Volatile organic compounds in first-morning urine of healthy adult women

First-morning clean-catch urine from healthy women, recruited at an outpatient urology clinic as controls for a study of interstitial cystitis (bladder pain syndrome), was centrifuged to remove cell debris and frozen. Volatile compounds were captured from the urine headspace by solid-phase microextraction and identified by gas chromatography–time-of-flight mass spectrometry. Donors were asked to avoid tobacco, alcohol, caffeine, herbal foods and medication for a day before collection.

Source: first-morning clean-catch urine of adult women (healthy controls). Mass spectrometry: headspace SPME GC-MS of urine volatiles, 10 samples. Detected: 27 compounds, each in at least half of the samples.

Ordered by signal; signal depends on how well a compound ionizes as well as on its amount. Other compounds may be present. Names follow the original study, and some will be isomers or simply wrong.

1. 4-Heptanone
2. 2-Pentanone: seen in 9 of 10
3. Hexane
4. 4-Methyl-2-heptanone
5. Toluene: seen in 9 of 10
6. Propylamine or tert-Butanol: seen in 8 of 10
7. 3,5-Dimethylbenzaldehyde: seen in 8 of 10
8. Ethylbenzene or o-Xylene
9. Allyl isothiocyanate: seen in 8 of 10
10. 4,6-Dimethyl-2-heptanone
11. 4-Methylbenzaldehyde
12. Styrene
13. Methyl isobutyl ketone
14. 2-Methyl-4-pentenal: seen in 8 of 10
15. 2-Heptanone
16. Carvone: seen in 7 of 10
17. Cumene
18. Pyrrole: seen in 8 of 10
19. Menthol
20. Benzaldehyde
21. 2-Ethylhexanol: seen in 8 of 10
22. Allyl thiocyanate: seen in 9 of 10
23. Phenethyl isothiocyanate: seen in 7 of 10
24. Chlorobenzene: seen in 7 of 10
25. Phenol: seen in 5 of 10
26. Acetophenone: seen in 6 of 10
27. Piperitone: seen in 5 of 10

Several compounds are probably of dietary origin, including the isothiocyanates typical of mustard and cruciferous vegetables and the mint terpenes menthol, carvone and piperitone. Aromatic compounds such as toluene, ethylbenzene, styrene and chlorobenzene more likely reflect environmental exposure or background than human metabolism.